== PGAM family member 5, mitochondrial serine/threonine protein phosphatase (PGAM5), Sus scrofa ==

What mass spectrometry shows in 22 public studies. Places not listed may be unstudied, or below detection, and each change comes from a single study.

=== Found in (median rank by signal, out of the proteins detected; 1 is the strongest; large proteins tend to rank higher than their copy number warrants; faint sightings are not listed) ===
* pancreatic ductal organoids — no. 700 of 8300 (1 study)
* anterior pituitary cells — no. 850 of 6400 (1 study)
* longissimus dorsi muscle — no. 900 of 5100 (1 study)
* heart — no. 660 of 2400 (1 study)
* heart left ventricle — no. 680 of 2400 (2 studies, 560 to 820)
* endometrium — no. 1000 of 5100 (1 study)
* sperm — no. 730 of 1700 (1 study)
* kidney — no. 1100 of 3300 (1 study)
* lung — no. 1300 of 4600 (1 study)
* fermented sausage (Sus scrofa with Lactococcus lactis) — no. 940 of 1900 (1 study)
* peripheral blood mononuclear cells — no. 1200 of 2800 (1 study)
* granulosa cells — no. 1500 of 4300 (1 study)
* lung — no. 1800 of 6100 (1 study)
* jejunum — no. 1500 of 3500 (1 study)
* liver — no. 2000 of 5600 (1 study)
* distal colon — no. 1500 of 3200 (1 study)
* proximal colon — no. 1600 of 3500 (1 study)
* skeletal muscle — no. 1500 of 3000 (1 study)
* pituitary gland — no. 2300 of 6400 (1 study)
* cerebral cortex — no. 2000 of 4600 (1 study)
* duodenum — no. 1800 of 3500 (1 study)
* ileum — no. 1800 of 3300 (1 study)
* pancreas — no. 2700 of 6500 (2 studies, 1700 to 3700)
* lung lower lobe — no. 1900 of 3200 (1 study)
* caudate nucleus — no. 2500 of 5100 (1 study)
* stomach pylorus — no. 2100 of 3000 (1 study)
* cecum — no. 2400 of 3500 (1 study)